## Uncharacterized protein (FTN_0925) in Francisella tularensis

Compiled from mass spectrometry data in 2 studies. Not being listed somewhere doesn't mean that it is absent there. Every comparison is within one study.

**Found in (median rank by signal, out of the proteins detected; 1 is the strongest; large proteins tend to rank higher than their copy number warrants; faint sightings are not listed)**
cultured cells | rank 250 of 1300 (1 study)

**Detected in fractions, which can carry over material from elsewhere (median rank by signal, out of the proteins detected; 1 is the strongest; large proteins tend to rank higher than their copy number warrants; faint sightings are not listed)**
cultured cells, membranes | rank 160 of 1100 (1 study)

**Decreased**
lpxD1 null mutant vs wild type, both at 18 °C — membrane-enriched fraction of Francisella tularensis subsp. novicida U112 cultures — 2× (n=3)
lpxD1 null mutant vs wild type, both at 21 °C — membrane-enriched fraction of Francisella tularensis subsp. novicida U112 cultures — 1.8× (n=3)